# 2',5'-phosphodiesterase 12 (Pde12), Mus musculus

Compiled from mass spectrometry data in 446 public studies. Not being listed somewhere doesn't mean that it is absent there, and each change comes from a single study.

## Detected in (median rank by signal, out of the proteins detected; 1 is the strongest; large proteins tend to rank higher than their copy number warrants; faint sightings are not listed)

- blood myeloid cells | no. 260 of 6000 (1 study)
- olfactory bulb | no. 480 of 3600 (1 study)
- large intestine | no. 1100 of 7300 (1 study)
- gonadal adipose tissue | no. 1100 of 6400 (1 study)
- dentate gyrus | no. 1300 of 4700 (1 study)
- stomach | no. 1700 of 7700 (3 studies, 1200 to 2800)
- intestinal epithelial cells | no. 1700 of 7300 (1 study)
- activated B cells | no. 1700 of 7800 (2 studies, 1700 to 1800)
- activated CD4+ T cells | no. 1400 of 4600 (2 studies, 1300 to 1400)
- RAW264.7 cells | no. 1500 of 5300 (3 studies, 1500 to 2300)
- IMG microglial cells | no. 1800 of 7700 (2 studies, 1400 to 2200)
- T cells | no. 1600 of 6100 (3 studies, 1400 to 2200)
- reticulocytes | no. 920 of 1900 (1 study)
- CD4+ T cells | no. 1800 of 7100 (7 studies, 1600 to 2800)
- paw skin | no. 1800 of 6900 (2 studies, 1800 to 1900)
- Y1 cells | no. 1300 of 3400 (1 study)
- nucleus pulposus | no. 1400 of 4300 (1 study)
- bone marrow | no. 1700 of 6200 (3 studies, 730 to 3200)
- bone marrow pro/pre-B cells | no. 1400 of 4200 (1 study)
- cytotoxic T cells | no. 1800 of 6600 (5 studies, 1500 to 2100)
- lymph node T cells | no. 1900 of 7000 (1 study)
- leukemia stem cells | no. 1800 of 6100 (2 studies, 910 to 2600)
- small intestine | no. 1800 of 6000 (2 studies, 900 to 2700)
- Th17 cells | no. 1600 of 4600 (2 studies, 1300 to 1900)
- hepatoma cells | no. 2200 of 8600 (1 study)
- pre-B cells | no. 1300 of 3100 (1 study)
- spleen B cells | no. 1900 of 5900 (2 studies, 1500 to 2200)
- LM3 cells | no. 1800 of 5800 (1 study)
- blood progenitor cells | no. 2200 of 8300 (1 study)
- activated splenocytes | no. 1700 of 5000 (1 study)
- naive CD4+ T cells | no. 1500 of 3800 (3 studies, 890 to 1900)
- neuroblastoma tumor | no. 2300 of 8200 (2 studies, 1700 to 2800)
- B cells | no. 2100 of 6800 (2 studies, 1600 to 2500)
- inhibitory forebrain neurons | no. 1600 of 3800 (1 study)
- spleen T cells | no. 1500 of 3300 (1 study)
- tenocytes | no. 2100 of 6200 (1 study)
- ML-1 cells | no. 2200 of 7000 (1 study)
- BV-2 cells | no. 2100 of 6100 (4 studies, 1600 to 2500)
- Hepa 1-6 cells | no. 2100 of 6100 (2 studies, 1800 to 2400)
- neural retina | no. 2100 of 6200 (2 studies, 2000 to 2200)
- Ba/F3 cells | no. 1900 of 5300 (2 studies, 1600 to 2300)
- spleen | no. 2300 of 7500 (9 studies, middle half 1900 to 2900)
- MutuDC cells | no. 2200 of 6400 (1 study)
- spinal cord macrophages | no. 2500 of 8400 (1 study)
- CD8+ T cells | no. 2200 of 6600 (13 studies, middle half 2100 to 2400)
- bEnd.3 cells | no. 2000 of 5300 (2 studies, 1700 to 2200)
- cortical neurons (Mus musculus with West Nile virus) | no. 1900 of 4800 (1 study)
- lineage-negative bone marrow cells | no. 1700 of 4000 (1 study)
- retina | no. 1800 of 4500 (10 studies, middle half 1200 to 2200)
- B16-F10 cells | no. 2300 of 7400 (1 study)
- marginal zone B cells | no. 1900 of 4900 (1 study)
- splenic marginal zone B cells | no. 1900 of 4900 (1 study)
- Th2 cells | no. 2400 of 7200 (2 studies, 2100 to 2700)
- intestinal organoids | no. 2100 of 5300 (2 studies, 1700 to 2400)
- MPC3 cells | no. 1400 of 2500 (1 study)
- BMA3.1A7 cells | no. 2100 of 5500 (1 study)
- cardiac outflow tract | no. 2300 of 6200 (1 study)
- cortical neurons | no. 2200 of 5800 (6 studies, 1400 to 2800)
- glomeruli | no. 2900 of 9700 (1 study)
- pancreatic islets | no. 2500 of 7200 (4 studies, 1600 to 3400)
- immortalized bone marrow-derived macrophages | no. 2200 of 5400 (2 studies, 1700 to 2700)
- thymus | no. 2600 of 7800 (3 studies, 980 to 2600)
- retinal progenitor cells | no. 2000 of 4700 (1 study)
- activated T cells | no. 1400 of 2300 (1 study)
- jejunum | no. 2200 of 5400 (3 studies, 2200 to 2300)
- embryonic fibroblasts | no. 2400 of 6400 (19 studies, middle half 1900 to 2700)
- muscle satellite cells | no. 1500 of 2700 (1 study)
- bone marrow-derived macrophages | no. 2300 of 6100 (9 studies, middle half 2200 to 2800)
- bone marrow neutrophils | no. 1900 of 3800 (2 studies, 1400 to 2300)
- spinal cord neural stem cells | no. 2200 of 5400 (1 study)
- spermatogonia | no. 2300 of 5900 (2 studies, 2000 to 2700)
- AML cells | no. 2300 of 5600 (1 study)
- preosteoclasts | no. 2300 of 5600 (1 study)
- astrocytes | no. 2500 of 6800 (2 studies, 2000 to 3100)
- J774A.1 cells | no. 2400 of 5900 (1 study)
- pancreas | no. 2600 of 7400 (2 studies, 2400 to 2900)
- preCFU-E bone marrow progenitors | no. 2000 of 4400 (1 study)
- GT1-7 cells | no. 1900 of 3700 (1 study)
- pericytes | no. 2200 of 5000 (1 study)
- C2C12 cells | no. 2400 of 6100 (2 studies, 2100 to 2800)
- blastocyst | no. 2200 of 5200 (2 studies, 2100 to 2300)
- spermatocytes | no. 2600 of 7000 (1 study)
- skeletal muscle | no. 2400 of 5600 (4 studies, 640 to 3500)
- LLC cells | no. 2300 of 5500 (1 study)
- lung neutrophils | no. 2100 of 4200 (1 study)
- somites | no. 2800 of 7500 (1 study)
- lung | no. 2700 of 7000 (9 studies, middle half 1700 to 3800)
- colon | no. 2400 of 5700 (6 studies, 1900 to 3800)
- dentate gyrus granule cell layer | no. 2000 of 3700 (1 study)
- embryonic cerebral cortex | no. 2500 of 6200 (2 studies, 2300 to 2700)
- neocortex | no. 2300 of 5100 (1 study)
- natural killer cells | no. 2200 of 4600 (2 studies, 2000 to 2400)
- γδT17 cells | no. 2600 of 6100 (1 study)
- anterior presomitic mesoderm | no. 2900 of 7500 (1 study)
- NIH-3T3 cells | no. 2400 of 5300 (6 studies, 2200 to 3200)
- microglia | no. 2700 of 6700 (6 studies, 2100 to 3900)
- colon epithelial cells | no. 2500 of 5800 (4 studies, 2300 to 2700)
- Paneth cells (Mus musculus with Salmonella enterica) | no. 2200 of 4600 (1 study)
- posterior presomitic mesoderm | no. 2900 of 7400 (1 study)
- cultured microglia | no. 2800 of 7000 (1 study)
- NSC-34 cells | no. 2700 of 6300 (1 study)
- mini-oocytes | no. 2600 of 6000 (1 study)
- B16 cells | no. 2500 of 5600 (1 study)
- liver endothelial cells | no. 2200 of 4100 (1 study)
- preMegE bone marrow progenitors | no. 2200 of 4200 (1 study)
- Hoxb8-derived macrophages | no. 2400 of 5100 (2 studies, 2400 to 2500)
- Paneth cells | no. 2300 of 4600 (1 study)
- hippocampal neurons | no. 2900 of 7300 (2 studies, 2800 to 3000)
- lung fibroblasts | no. 2900 of 7100 (1 study)
- peritoneal macrophages | no. 2800 of 6800 (1 study)
- fibroblasts | no. 3100 of 7900 (1 study)
- pancreatic cancer organoids | no. 2500 of 5100 (1 study)
- Neuro-2a cells | no. 2900 of 6900 (3 studies, 2200 to 3800)
- saliva | no. 1800 of 2700 (1 study)
- embryo head | no. 3000 of 7400 (1 study)
- nucleus accumbens | no. 2600 of 5400 (1 study)
- primary hepatocytes | no. 2500 of 4900 (2 studies, 2400 to 2600)
- heart left ventricle | no. 2500 of 5000 (3 studies, 2200 to 2900)
- late 2-cell embryo | no. 2600 of 5200 (2 studies, 2100 to 3000)
- kidney medullary cells | no. 2300 of 4200 (1 study)
- subcutaneous white adipose tissue | no. 2800 of 6100 (3 studies, 1000 to 4300)
- colon epithelium (Mus musculus with Citrobacter rodentium) | no. 2800 of 6300 (1 study)
- right atrium | no. 2700 of 5500 (2 studies, 2500 to 2800)
- T-cell blasts | no. 2300 of 4100 (1 study)
- podocytes | no. 3100 of 7400 (1 study)
- embryonic stem cells | no. 2600 of 5300 (20 studies, middle half 2100 to 3200)
- splenic red pulp macrophages | no. 2900 of 6400 (1 study)
- naive CD8+ T cells | no. 2500 of 4700 (2 studies, 2000 to 3000)
- pluripotent stem cells | no. 3000 of 7000 (1 study)
- alveolar macrophages | no. 2300 of 4000 (1 study)
- bone marrow-derived dendritic cells | no. 2100 of 3200 (1 study)
- immortalized macrophages | no. 2600 of 4900 (1 study)
- cecum | no. 2400 of 4200 (1 study)
- round spermatids | no. 3100 of 7000 (1 study)
- heart | no. 2500 of 4500 (12 studies, middle half 1700 to 2800)
- subcutaneous adipose tissue | no. 2900 of 6200 (2 studies, 2500 to 3300)
- left atrium | no. 2700 of 5300 (2 studies, 2600 to 2700)
- left ventricle | no. 2600 of 4800 (5 studies, 1300 to 2900)
- full-grown oocytes | no. 2400 of 4200 (1 study)
- synovial fluid cells | no. 2100 of 3100 (1 study)
- brown adipose tissue | no. 2900 of 6000 (5 studies, 1900 to 3100)
- reprogrammed hepatocytes | no. 2300 of 3800 (1 study)
- visceral adipose tissue | no. 3000 of 6300 (2 studies, 2400 to 3500)
- embryo | no. 2800 of 5400 (2 studies, 2600 to 2900)
- right ventricle | no. 2600 of 4900 (3 studies, 2400 to 2700)
- Pfa1 cells | no. 2400 of 4100 (1 study)
- small intestine epithelium | no. 2500 of 4200 (2 studies, 2400 to 2600)
- spinal cord | no. 2800 of 5400 (2 studies, 1800 to 3700)
- kidney | no. 2900 of 5900 (16 studies, middle half 2500 to 3400)
- cortical cultures (Mus musculus with Human alphaherpesvirus 1) | no. 2400 of 4100 (1 study)
- liver | no. 2900 of 5700 (49 studies, middle half 2600 to 3100)
- femur | no. 3000 of 6200 (1 study)
- head | no. 2900 of 5800 (1 study)
- C2C12 myotubes | no. 2800 of 5400 (2 studies, 2500 to 3100)
- gonadal white adipocytes | no. 3400 of 7600 (1 study)
- diaphragm | no. 3000 of 6100 (1 study)
- muscle stem cells | no. 3000 of 5800 (2 studies, 2600 to 3300)
- KPK cells | no. 2300 of 3700 (1 study)
- adipose tissue | no. 3100 of 6500 (1 study)
- Hoxb8 progenitor cells | no. 2700 of 4800 (1 study)
- primary neurons | no. 3700 of 9200 (1 study)
- mIMCD-3 cells | no. 2800 of 5100 (2 studies, 2500 to 3100)
- morula | no. 2600 of 4300 (2 studies, 2300 to 2900)
- late 1-cell embryo | no. 2800 of 5200 (2 studies, 2600 to 3100)
- corpus callosum | no. 2800 of 5100 (2 studies, 2300 to 3400)
- lung adenocarcinoma cells | no. 2900 of 5500 (1 study)
- iKras PDAC cells | no. 2800 of 5100 (1 study)
- cardiomyocytes | no. 3000 of 5800 (2 studies, 2600 to 3400)
- hematopoietic progenitor cells | no. 3200 of 6600 (1 study)
- pelvis | no. 3100 of 6100 (1 study)
- kidney glomerulus | no. 3700 of 8800 (1 study)
- macrophages | no. 3000 of 5500 (2 studies, 2300 to 3600)
- hippocampus | no. 3200 of 6200 (12 studies, middle half 2900 to 3700)
- small cell lung cancer cells | no. 3000 of 5700 (1 study)
- oocytes | no. 2400 of 3700 (3 studies, 1900 to 2500)
- N9 microglia | no. 3200 of 6300 (1 study)
- intestinal crypts | no. 2600 of 4100 (1 study)
- bone marrow inflammatory monocytes | no. 3300 of 6700 (1 study)
- forebrain excitatory neurons | no. 2800 of 4700 (1 study)
- testis | no. 3500 of 7200 (5 studies, 2400 to 4000)
- primary myoblasts | no. 2900 of 5000 (2 studies, 2800 to 3000)
- bone marrow monocytes | no. 2600 of 4100 (1 study)
- hepatocytes | no. 3400 of 6600 (3 studies, 1100 to 4100)
- cortical cultures | no. 2700 of 4200 (1 study)
- glomerular endothelial cells | no. 2600 of 4000 (1 study)
- forearm bone | no. 3400 of 6400 (1 study)
- thalamus | no. 4000 of 8800 (1 study)
- ovary | no. 3600 of 6900 (2 studies, 3400 to 3700)
- soleus muscle | no. 3000 of 4900 (2 studies, 2800 to 3200)
- MII oocytes | no. 3100 of 5200 (2 studies, 3100 to 3200)
- brain | no. 3400 of 6000 (22 studies, middle half 2700 to 3800)
- cerebral cortex | no. 3500 of 6700 (8 studies, middle half 2900 to 4000)
- mast cells | no. 3500 of 6600 (1 study)
- hypothalamus | no. 3600 of 6700 (4 studies, 2700 to 4100)
- thoracic aorta | no. 3900 of 7900 (1 study)
- dorsal root ganglion | no. 4100 of 8800 (2 studies, 4000 to 4300)
- ileum | no. 3500 of 6100 (1 study)
- intestine | no. 3900 of 7800 (2 studies, 3900 to 4000)
- glomerulus | no. 3500 of 6100 (3 studies, 2900 to 4100)
- colon (Mus musculus with Citrobacter rodentium) | no. 3100 of 4700 (1 study)
- cancer-associated fibroblasts | no. 3400 of 5500 (1 study)
- proximal colon | no. 3500 of 5900 (1 study)
- cortical astrocytes | no. 3700 of 6500 (1 study)
- skin fibroblasts | no. 3400 of 5400 (1 study)
- striatum | no. 4100 of 7800 (3 studies, 3400 to 4300)
- distal colon | no. 3600 of 6000 (1 study)
- sciatic nerve | no. 3900 of 7000 (3 studies, 3600 to 4000)
- cerebellum | no. 3700 of 6500 (4 studies, 2300 to 4100)
- peritoneal exudate cells | no. 3200 of 4700 (1 study)
- prefrontal cortex | no. 3800 of 6400 (1 study)
- kidney tubules | no. 3700 of 6100 (2 studies, 3500 to 3900)
- pancreatic epithelial cells | no. 3600 of 5400 (1 study)
- epididymal white adipose tissue | no. 4000 of 6700 (2 studies, 4000 to 4100)
- E0771 cells | no. 3800 of 6000 (1 study)
- MH22a cells | no. 3900 of 6300 (1 study)
- liver sinusoidal endothelial cells | no. 4000 of 6500 (1 study)
- forebrain | no. 4300 of 7600 (1 study)
- pancreatic cancer cells | no. 4200 of 7100 (1 study)
- brain endothelial cells | no. 4300 of 7200 (1 study)
- spinal cord stem cell cultures | no. 5000 of 7700 (1 study)
- MIN6 cells | no. 5200 of 8300 (1 study)

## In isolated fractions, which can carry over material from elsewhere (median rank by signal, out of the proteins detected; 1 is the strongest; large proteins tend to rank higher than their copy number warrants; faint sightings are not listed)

- embryonic stem cells, chromatin | no. 1200 of 7900 (1 study)
- heart, mitochondria | no. 790 of 3000 (1 study)
- bone marrow, cytoplasm | no. 1400 of 7300 (1 study)
- mesothelial cells, membranes | no. 1300 of 6000 (1 study)
- bone marrow, membranes | no. 1800 of 8500 (1 study)
- C2C12 cells, cytoplasm | no. 2000 of 6900 (1 study)

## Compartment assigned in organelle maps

- mitochondrion | cortical neurons, primary neurons
- cytoplasm (UniProt gives mitochondrion) | liver

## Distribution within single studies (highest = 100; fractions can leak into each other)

- thymus 100, spleen 48, kidney 11, lung 7
- bone marrow 100, subcutaneous white adipose tissue 87, gonadal adipose tissue 80, large intestine 80, down to lung 42
- paw skin 100, dorsal spinal cord 38, dorsal root ganglion 31, sciatic nerve 30
- fractions of neural stem cells: cytosol 100, whole 51, nucleus 16
- fractions of 4T1 cells: blebbisomes 100, motile vesicles 75, large extracellular vesicles 47, small extracellular vesicles 44, down to 2800 g pellet 36

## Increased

- single pre-implantation mouse embryos; FOXO inhibitor vs none, both under mTOR inhibitor for 5 days: 1.9-fold (n=4)
- cultured mouse cells with mutant ZNG1 vs cultured mouse cells with wild-type ZNG1; ZNG1 mutant vs wild type, both with Beng50: 1.5-fold (n=4)
- mouse embryonic fibroblasts and early iPSC colonies during reprogramming with Yamanaka factors; day 3 vs day 0 of reprogramming, wild-type: 1.9-fold (n=3)
- mouse E14Tg2a embryonic stem cells; 2iL to serum/LIF for 1 day vs 2iL: 1.7-fold (n=3)
- mouse embryonic stem cell-derived gastruloids; 48 h vs 0 h: 1.6-fold (n=3)
- ultrapure mitochondria isolated from hearts of 11-week-old mice; Ssbp1 knockout vs control: 1.8-fold (n=5)
- ultrapure mitochondria isolated from hearts of 17-week-old mice; Ssbp1 knockout vs control: 2-fold (n=5)
- liver of mice; liver-specific Lonp1 knockout vs wild type: 1.8-fold (n=3)
- cytoplasmic fraction of livers from 3-month-old C57BL/6 mice; hepatocyte-specific Atg7 knockout vs control: 1.6-fold
- neural stem cells differentiated in culture from mouse E14 embryonic stem cells; Mettl9 knockout vs wild type: quantified only in Mettl9 KO (n=3)
- mouse NIH-3T3 fibroblasts; valinomycin vs vehicle: quantified only in Valinomycin (n=3)
- primary hepatocytes isolated from liver of adult male C57BL/6NTac mice and 2D-cultured vs liver of adult male C57BL/6NTac mice; 24 h 2D culture of primary hepatocytes vs whole liver: 2.6-fold (n=8)

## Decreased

- neutrophils differentiated from mouse Hoxb8 cells for 4 days vs mouse Hoxb8 cell-derived progenitors, before differentiation; day 4 neutrophils vs day 0 progenitors, control cells: 3.1-fold (n=3)

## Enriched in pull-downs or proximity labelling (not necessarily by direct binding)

- streptavidin pull-downs from somatosensory cortex of Tlx3-Cre mice (layer 5 IT neurons); PSD-targeted TurboID vs no TurboID: 3.1-fold (n=2)
- streptavidin pull-downs from somatosensory cortex of Sim1-Cre mice (layer 5 PT neurons); PSD-targeted TurboID vs no TurboID: quantified only in Sim1 PSD (n=2)

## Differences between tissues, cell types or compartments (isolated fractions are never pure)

- extracellular vesicles from mouse 4T1 breast cancer cells; MoVes vs small EVs: 1.9-fold higher (n=3)
- Mus musculus; isolated brain endothelial cells vs full brain tissue: 2.4-fold lower (n=4)
- mouse neural stem cells; nucleus vs whole cell input: 3.1-fold lower (n=4)
- mouse neural stem cells; nucleus vs cytosol: 6.3-fold lower (n=4)
- Mus musculus; thymus vs spleen: 1.7-fold higher (n=3)